# smn-1 – Survival motor neuron protein, Caenorhabditis elegans [G5EC16]

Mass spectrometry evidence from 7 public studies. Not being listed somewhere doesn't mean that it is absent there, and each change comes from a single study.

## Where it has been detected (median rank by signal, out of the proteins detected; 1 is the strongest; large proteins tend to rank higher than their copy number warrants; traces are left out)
- whole animal  rank 2700 of 4300 (1 study)

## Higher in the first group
- UV-B (60 mJ/cm2, 6 h) vs mock treatment, in whole L1 larvae of Caenorhabditis elegans (wild type N2): 1.9-fold (n=5)
- day 15 vs day 1 of adulthood, wild type, in whole adult C. elegans worms: 1.7-fold (n=4)
- cisplatin (300 ug/ml, 6 h) vs untreated, in 1-day-old adult Caenorhabditis elegans wild-type worms: 1.5-fold (n=4)

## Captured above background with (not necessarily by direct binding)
- unmodified C RNA bait vs beads only, in streptavidin bead pull-downs from gravid adult Caenorhabditis elegans lysate: quantified only in unmodified C (n=3)
- GFP-SNA-1 anti-GFP pull-down vs control beads, in immunoprecipitates from embryonic extract of Caenorhabditis elegans expressing GFP-tagged SNA-1: quantified only in SNA-1 pull-down (n=3)
- SNA-2::GFP pull-down vs control beads, in anti-GFP pull-downs from embryo extracts of C. elegans expressing SNA-2::GFP: quantified only in SNA-2 GFP IP (n=4)